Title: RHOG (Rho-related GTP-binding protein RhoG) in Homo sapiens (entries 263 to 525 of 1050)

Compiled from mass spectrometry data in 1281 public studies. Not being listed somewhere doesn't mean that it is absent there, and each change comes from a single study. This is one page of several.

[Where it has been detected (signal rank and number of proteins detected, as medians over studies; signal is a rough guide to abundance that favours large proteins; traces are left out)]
• urinary bladder | rank 1000 of 3100 (2 studies, 730 to 1300)
• ERα-CALUX cells | rank 1300 of 4700 (1 study)
• lymphoma cell lines | rank 1800 of 9100 (1 study)
• pleura | rank 1400 of 5500 (1 study)
• wound fluid | rank 510 of 750 (1 study)
• oral squamous cell carcinoma | rank 1200 of 4600 (1 study)
• aortic endothelial cells | rank 1500 of 6100 (2 studies, 1400 to 1500)
• THP-1 macrophages (Homo sapiens with Vaccinia virus) | rank 1600 of 7200 (1 study)
• LPS141 cells | rank 1500 of 6600 (1 study)
• DU145 cells | rank 1500 of 6200 (2 studies, 1300 to 1600)
• HGEK-16 gingival keratinocytes (Homo sapiens with Aggregatibacter aphrophilus) | rank 1100 of 3300 (1 study)
• SK-MEL-2 cells | rank 1500 of 6600 (1 study)
• LS174T cells | rank 1300 of 4700 (2 studies, 1100 to 1400)
• lung adenocarcinoma cells | rank 1600 of 7100 (2 studies, 1400 to 1700)
• jejunal mucosa | rank 1500 of 6400 (1 study)
• pericytes (Homo sapiens with Human immunodeficiency virus 1 with Severe acute respiratory syndrome coronavirus 2) | rank 1500 of 6500 (1 study)
• left atrial appendage | rank 880 of 2200 (1 study)
• astrocytes (Homo sapiens with Human immunodeficiency virus 1 with Severe acute respiratory syndrome coronavirus 2) | rank 1400 of 5600 (1 study)
• olfactory mucosa | rank 1100 of 3300 (1 study)
• fibroblastic foci | rank 840 of 2000 (2 studies, 800 to 890)
• HBLAK cells | rank 930 of 2400 (1 study)
• K029A cells | rank 1500 of 6600 (1 study)
• HGEK-16 gingival keratinocytes | rank 1100 of 3100 (1 study)
• lung | rank 1100 of 3200 (10 studies, middle half 660 to 1200)
• QBI-293 cells | rank 1600 of 7000 (1 study)
• myotubes | rank 1200 of 3700 (2 studies, 990 to 1300)
• gastric tumor tissue | rank 740 of 1500 (1 study)
• WPMY-1 cells | rank 1100 of 3100 (1 study)
• HSMM-C3 cells | rank 1200 of 4100 (1 study)
• MOLT-4 cells | rank 1400 of 5600 (2 studies, 1100 to 1800)
• LS180 cells | rank 2000 of 11000 (1 study)
• BT-20 cells | rank 1500 of 6000 (2 studies)
• A549 cells | rank 1500 of 6200 (29 studies, middle half 1200 to 2200)
• CD34+ bone marrow cells | rank 1300 of 4100 (1 study)
• dermal lymphatic endothelial cells | rank 1300 of 4600 (1 study)
• occipital artery | rank 1300 of 4200 (1 study)
• lung microvascular endothelial cells | rank 1300 of 4600 (1 study)
• RS4;11 cells | rank 1500 of 5800 (1 study)
• Caki-2 cells | rank 1100 of 3300 (1 study)
• BT40 cells | rank 1300 of 4600 (1 study)
• HaCaT cells | rank 1200 of 3900 (7 studies, 170 to 2000)
• NUGC-4 cells | rank 950 of 2300 (1 study)
• astrocytes (Homo sapiens with Severe acute respiratory syndrome coronavirus 2) | rank 1500 of 5600 (1 study)
• bone marrow reticulocytes | rank 820 of 1700 (1 study)
• MD55A3 cells | rank 1700 of 7700 (1 study)
• prostate cancer organoids | rank 1700 of 7100 (1 study)
• fibroblasts | rank 1500 of 5700 (6 studies, 870 to 3800)
• N/TERT-1 keratinocytes | rank 1600 of 6900 (1 study)
• HGEK-16 gingival keratinocytes (Homo sapiens with Aggregatibacter actinomycetemcomitans) | rank 1100 of 3300 (1 study)
• prefrontal cortex | rank 1400 of 4900 (2 studies, 820 to 2000)
• HPDE cells | rank 1000 of 2500 (1 study)
• placental villi (Homo sapiens with Zika virus) | rank 1100 of 3200 (1 study)
• Tig120 fibroblasts | rank 1200 of 3500 (1 study)
• HT-1080 cells | rank 1400 of 5000 (5 studies, 920 to 2300)
• mitral valve | rank 1100 of 3000 (1 study)
• aortic smooth muscle cells | rank 1500 of 5300 (1 study)
• trophectoderm-like cells | rank 1900 of 8600 (1 study)
• imBMEP-A cells | rank 1200 of 3500 (1 study)
• thyroid gland | rank 1100 of 2800 (2 studies, 940 to 1200)
• drain fluid | rank 790 of 1500 (1 study)
• placental villi | rank 1200 of 3200 (1 study)
• trophoblast stem cells | rank 1500 of 5200 (2 studies, 1400 to 1600)
• KBM-7 cells | rank 1800 of 7500 (1 study)
• blood serum | rank 760 of 1300 (1 study)
• DLD-1 cells | rank 1400 of 4200 (8 studies, middle half 1000 to 1500)
• fibroblasts (Homo sapiens with Human betaherpesvirus 5) | rank 1700 of 6900 (1 study)
• midbrain organoids | rank 1600 of 6300 (1 study)
• trophectoderm stem cells | rank 1100 of 3000 (1 study)
• exocrine pancreas | rank 1600 of 5800 (2 studies, 1100 to 2100)
• JeKo-1 cells | rank 1600 of 5500 (1 study)
• skull bone marrow | rank 1400 of 4300 (1 study)
• right atrial appendage | rank 1300 of 3900 (1 study)
• HUVEC-CS cells | rank 1600 of 5900 (1 study)
• temporal cortex | rank 1500 of 4800 (2 studies, 1300 to 1600)
• BJ-5ta cells | rank 1700 of 6400 (1 study)
• keratinocytes | rank 1300 of 4100 (6 studies, 330 to 1500)
• ABC-1 cells | rank 1200 of 3300 (1 study)
• HFF-1 cells (Homo sapiens with Human betaherpesvirus 5) | rank 1500 of 5100 (1 study)
• melanoma | rank 1800 of 7300 (3 studies, 910 to 1800)
• SW480 and SW620 cells | rank 1300 of 3700 (1 study)
• liver sinusoidal endothelial cells | rank 1800 of 6800 (1 study)
• A549 cells (Homo sapiens with Influenza A virus) | rank 1800 of 7100 (4 studies, 980 to 3400)
• gingival fibroblasts (Homo sapiens with Human alphaherpesvirus 1) | rank 1600 of 5200 (1 study)
• olfactory bulb | rank 1200 of 3000 (2 studies, 680 to 1700)
• jejunal enteroids | rank 1800 of 6700 (1 study)
• MCF10A cells | rank 1700 of 6000 (8 studies, middle half 1500 to 2000)
• MKL-1 cells (Homo sapiens with Merkel cell polyomavirus) | rank 1400 of 3900 (1 study)
• iPSC-derived neural stem cells (Homo sapiens with Zika virus) | rank 840 of 1500 (1 study)
• myospheres | rank 1100 of 2500 (1 study)
• 3D bone model | rank 1300 of 3300 (1 study)
• colorectal tumor | rank 1400 of 4000 (5 studies, 960 to 2900)
• HCT116 cells | rank 1600 of 5400 (31 studies, middle half 1400 to 2000)
• SNU-C5 cells (Homo sapiens with Escherichia coli) | rank 2100 of 9100 (1 study)
• mesenchymal stem cells | rank 1500 of 4800 (4 studies, 1400 to 3700)
• Capan-2 cells | rank 1300 of 3700 (2 studies, 630 to 2000)
• amnion | rank 1000 of 2100 (1 study)
• HT-29 cells | rank 1900 of 7100 (6 studies, 920 to 2200)
• mammary xenograft tumor (Homo sapiens with Mus musculus) | rank 2000 of 8100 (1 study)
• cultured cancer cells | rank 2000 of 8300 (1 study)
• esophageal epithelium | rank 1100 of 2500 (1 study)
• bone marrow stromal stem cells | rank 1300 of 3700 (1 study)
• HEK293A cells | rank 1500 of 4400 (1 study)
• visceral adipose tissue | rank 1100 of 2300 (1 study)
• MNT-1 cells | rank 1700 of 5800 (2 studies, 1000 to 2400)
• HFF-1 cells | rank 1500 of 4700 (4 studies, 820 to 1800)
• gingiva | rank 840 of 1400 (1 study)
• Ramos cells | rank 1500 of 4500 (5 studies, 680 to 2200)
• HGEK-16 gingival keratinocytes (Homo sapiens with Aggregatibacter aphrophilus with Aggregatibacter actinomycetemcomitans) | rank 1300 of 3300 (1 study)
• RPE1 cells | rank 1400 of 3700 (4 studies, 820 to 2200)
• frontal cortex | rank 1400 of 3900 (4 studies, 710 to 2600)
• prostate cancer cells | rank 2000 of 8400 (2 studies, 1200 to 2900)
• WI-38 cells | rank 1100 of 2500 (1 study)
• SEM cells | rank 2000 of 8100 (1 study)
• MM.1S cells | rank 1700 of 5600 (8 studies, middle half 1400 to 2100)
• glioblastoma tumor | rank 1200 of 3100 (1 study)
• RC-K8 cells | rank 2000 of 7800 (1 study)
• iPSC-derived astrocytes | rank 1800 of 6800 (4 studies, 1100 to 1900)
• endothelial cells | rank 1500 of 4300 (1 study)
• low-grade serous ovarian cancer cells | rank 1300 of 3400 (1 study)
• sensorimotor cortex | rank 1300 of 3200 (1 study)
• breast | rank 1500 of 4200 (4 studies, 940 to 2000)
• premotor cortex | rank 1400 of 3700 (1 study)
• cerebellum | rank 1400 of 3800 (3 studies, 600 to 1400)
• dermis | rank 1100 of 2500 (2 studies, 940 to 1300)
• temporal artery | rank 1500 of 4200 (1 study)
• coronary artery endothelial cells | rank 1600 of 4800 (1 study)
• MKN45 cells | rank 1100 of 2400 (1 study)
• pancreas | rank 1800 of 6200 (3 studies, 1700 to 2000)
• SNU-C5 cells | rank 2000 of 8000 (1 study)
• head and neck squamous cell carcinoma tumor | rank 2200 of 9200 (1 study)
• pancreatic tumor epithelium | rank 1300 of 3200 (1 study)
• tumor-associated macrophages | rank 1600 of 4700 (2 studies, 530 to 2600)
• myoblasts (Homo sapiens with Zika virus) | rank 1300 of 3300 (1 study)
• Ewing sarcoma xenograft tumors (Homo sapiens with Mus musculus) | rank 1700 of 5600 (1 study)
• dental pulp stem cells | rank 1500 of 4400 (1 study)
• brain microvascular endothelial cells | rank 1600 of 4900 (5 studies, 1100 to 2100)
• stratum corneum | rank 1400 of 3500 (1 study)
• Patu-T cells | rank 1200 of 2800 (1 study)
• RKO cells | rank 1700 of 5600 (8 studies, middle half 1500 to 2100)
• MDA-MB-435 cells | rank 1000 of 2000 (1 study)
• neuroepithelial stem cells | rank 1300 of 3200 (1 study)
• myoblasts | rank 1400 of 3400 (1 study)
• colorectal adenoma | rank 1700 of 5200 (2 studies, 1300 to 2000)
• AC16 cells | rank 1900 of 6500 (2 studies, 1500 to 2300)
• organotypic epidermis | rank 1900 of 6700 (1 study)
• GAMG cells | rank 2000 of 7000 (2 studies, 1800 to 2100)
• esophagus | rank 1600 of 4600 (4 studies, 1000 to 3000)
• PC-3 cells | rank 1900 of 6400 (9 studies, middle half 1800 to 1900)
• reticulocytes | rank 810 of 1200 (1 study)
• KARPAS-45 cells | rank 1400 of 3400 (1 study)
• infrarenal aorta | rank 1100 of 2300 (1 study)
• enteroids | rank 1900 of 6300 (1 study)
• colon mucosa | rank 1500 of 3700 (4 studies, 740 to 2000)
• 2102Ep cells | rank 1400 of 3200 (1 study)
• SCC-25 cells | rank 1400 of 3300 (1 study)
• skin | rank 1400 of 3400 (9 studies, middle half 1100 to 1600)
• bronchial epithelial cells | rank 1600 of 4600 (2 studies, 1500 to 1700)
• TT cells | rank 2200 of 8100 (1 study)
• differentiated neurons | rank 1400 of 3200 (1 study)
• A549 cells (Homo sapiens with Severe acute respiratory syndrome coronavirus 2) | rank 1500 of 4100 (4 studies, 1300 to 2300)
• meninges | rank 1300 of 3100 (1 study)
• U2OS cells | rank 1700 of 5000 (19 studies, middle half 1600 to 2000)
• N/TERT keratinocytes | rank 1700 of 4700 (1 study)
• bone marrow plasma cells | rank 1700 of 4900 (2 studies, 1600 to 1800)
• A549-hACE2 cells (Homo sapiens with Severe acute respiratory syndrome coronavirus 2) | rank 2000 of 6700 (1 study)
• mural thrombus | rank 1000 of 1700 (1 study)
• heart | rank 1600 of 4200 (3 studies, 710 to 2300)
• motor cortex | rank 1400 of 3000 (1 study)
• RD cells | rank 2200 of 7700 (2 studies, 2000 to 2400)
• cytotrophoblast progenitor cells | rank 1300 of 2900 (1 study)
• EA.hy926 cells | rank 2200 of 7900 (2 studies, 1400 to 3000)
• OCI-Ly1 cells | rank 2200 of 7900 (1 study)
• hTERT RPE-1 cells | rank 2100 of 7100 (3 studies, 590 to 2500)
• OVCAR-8 cells | rank 1900 of 6000 (3 studies, 1400 to 3900)
• SNU-387 cells | rank 2000 of 6300 (2 studies, 1200 to 2800)
• bronchial epithelial cells (Homo sapiens with Severe acute respiratory syndrome-related coronavirus) | rank 1800 of 5400 (1 study)
• RH36 cells | rank 1600 of 4300 (1 study)
• low-grade serous ovarian carcinoma cell lines | rank 1800 of 5500 (1 study)
• Huh1 cells | rank 1900 of 5900 (2 studies, 1700 to 2100)
• SW1990 cells | rank 2100 of 7000 (1 study)
• hepatic stellate cells | rank 2000 of 6400 (1 study)
• A549-hACE2 cells | rank 2100 of 6700 (1 study)
• H292 cells | rank 1000 of 1700 (1 study)
• placenta | rank 1300 of 2500 (1 study)
• HUVEC | rank 2000 of 6000 (7 studies, 680 to 2500)
• MRC-5 cells (Homo sapiens with Simian adenovirus Y25 with Severe acute respiratory syndrome coronavirus 2) | rank 1900 of 5900 (1 study)
• NCI-H292 cells | rank 1100 of 2000 (1 study)
• 293T cells (Homo sapiens with Severe acute respiratory syndrome coronavirus 2) | rank 2200 of 7600 (1 study)
• foreskin fibroblasts | rank 1400 of 3000 (3 studies, 600 to 1600)
• 293T cells | rank 2200 of 7600 (1 study)
• giant cell tumor of bone cells | rank 2100 of 7000 (1 study)
• Huh7 cells | rank 2200 of 7300 (10 studies, middle half 870 to 2700)
• blood platelets | rank 1100 of 1900 (3 studies, 1000 to 1400)
• U251 cells | rank 1900 of 5400 (3 studies, 1200 to 1900)
• epidermis | rank 1200 of 2100 (2 studies, 900 to 1400)
• HBEC3-KT cells | rank 1700 of 4600 (1 study)
• articular chondrocytes | rank 2200 of 7200 (1 study)
• transplanted colon organoids | rank 1700 of 4700 (1 study)
• KMS-34 cells | rank 1700 of 4700 (1 study)
• Calu-3 cells | rank 2200 of 7400 (2 studies, 1500 to 2900)
• breast tumor | rank 1600 of 4100 (7 studies, 1300 to 2700)
• intestinal organoid monolayers (Homo sapiens with microbial community) | rank 2000 of 6300 (1 study)
• MelJuSo cells | rank 1800 of 5000 (2 studies, 1700 to 1900)
• AGS cells | rank 1900 of 5300 (3 studies, 1500 to 2100)
• SUIT-2.028 cells | rank 1100 of 1700 (1 study)
• RERF-LC-KJ cells | rank 1500 of 3300 (1 study)
• cardiac fibroblasts | rank 1500 of 3200 (2 studies, 1300 to 1600)
• SaOS-2 cells | rank 1900 of 5400 (2 studies, 1800 to 2000)
• glioma stem cells | rank 2200 of 7000 (3 studies, 1000 to 3200)
• VM-Cub-1 cells | rank 1300 of 2400 (1 study)
• ovarian carcinoma | rank 1700 of 4400 (1 study)
• HaCaT cells (Homo sapiens with Human alphaherpesvirus 1) | rank 2000 of 5800 (1 study)
• cholangiocytes | rank 2200 of 7500 (1 study)
• SNU-423 cells | rank 2100 of 6600 (1 study)
• podocytes | rank 1400 of 2700 (2 studies, 1200 to 1500)
• colon organoids | rank 2300 of 7500 (1 study)
• liver | rank 1800 of 4700 (19 studies, middle half 1300 to 2200)
• gastric cancer cell lines | rank 2300 of 7500 (1 study)
• fibroblasts (Homo sapiens with human cytomegalovirus) | rank 2100 of 6600 (1 study)
• proximal colon | rank 1100 of 1600 (1 study)
• HFF-1 cells (Homo sapiens with Monkeypox virus) | rank 1500 of 3000 (1 study)
• NIH:OVCAR-3 cells | rank 1900 of 4900 (1 study)
• OKF6/TERT1 cells | rank 1700 of 4100 (1 study)
• bronchial epithelial cells (Homo sapiens with Severe acute respiratory syndrome coronavirus 2) | rank 2000 of 5400 (1 study)
• dermal microvascular endothelial cells | rank 2200 of 6700 (2 studies, 1600 to 2800)
• terminal ileum | rank 1000 of 1500 (1 study)
• 22Rv1 cells | rank 1900 of 5200 (7 studies, 1300 to 3500)
• H1299 cells | rank 2300 of 7500 (2 studies, 2300 to 2400)
• cortical organoids | rank 2000 of 5400 (2 studies, 1800 to 2200)
• HFFF-TERT fibroblasts (Homo sapiens with Vaccinia virus) | rank 2300 of 6900 (2 studies, 2100 to 2500)
• pluripotent stem cells | rank 2000 of 5600 (1 study)
• MIA PaCa-2 cells | rank 2000 of 5600 (10 studies, middle half 1600 to 2600)
• synovial membrane | rank 2300 of 7000 (1 study)
• distal colon | rank 1100 of 1600 (1 study)
• T47D cells | rank 1900 of 4700 (6 studies, 1600 to 3600)
• kidney | rank 1600 of 3600 (6 studies, 380 to 4400)
• NCH82 cells | rank 1400 of 2600 (1 study)
• AsPC-1 cells | rank 1800 of 4000 (3 studies, 830 to 1900)
• hepatocyte-like cells | rank 1600 of 3300 (1 study)
• naive pluripotent stem cells | rank 1800 of 4300 (1 study)
• exocrine pancreas parenchyma | rank 2100 of 5900 (1 study)
• SUM159PT cells | rank 2100 of 5600 (4 studies, 890 to 3400)
• olfactory neuroepithelial cells | rank 1500 of 2900 (1 study)
• neural progenitor cells | rank 2400 of 7500 (2 studies, 2400 to 2500)
• pancreatic stroma | rank 1300 of 2000 (1 study)
• brown adipocytes | rank 1500 of 3100 (1 study)
• Burkitt lymphoma tumor | rank 2000 of 4900 (1 study)
• interventricular septum | rank 2100 of 5400 (1 study)
• Panc 10.05 cells | rank 2100 of 5500 (1 study)
• left atrium | rank 2000 of 5300 (1 study)
• SeAx cells | rank 1700 of 3500 (1 study)
• LS1034 cells | rank 2500 of 7900 (1 study)
• PeTa cells | rank 1700 of 3700 (1 study)
• triple-negative breast cancer cells | rank 1300 of 2300 (1 study)
• pancreatic cancer cells | rank 2400 of 7000 (2 studies, 1700 to 3000)
• CuFi-5 cells | rank 1700 of 3700 (1 study)
• iPSC-derived midbrain dopaminergic neurons | rank 2300 of 6800 (2 studies, 2300 to 2400)
• ChiPS4 cells | rank 1800 of 3900 (1 study)
• middle temporal gyrus | rank 1600 of 3200 (1 study)
• SGBS preadipocytes | rank 1400 of 2600 (1 study)
• urine | rank 1400 of 2300 (1 study)
• cancer-associated fibroblasts | rank 2300 of 6700 (2 studies, 1600 to 3000)
• SCC61 cells | rank 1600 of 3300 (1 study)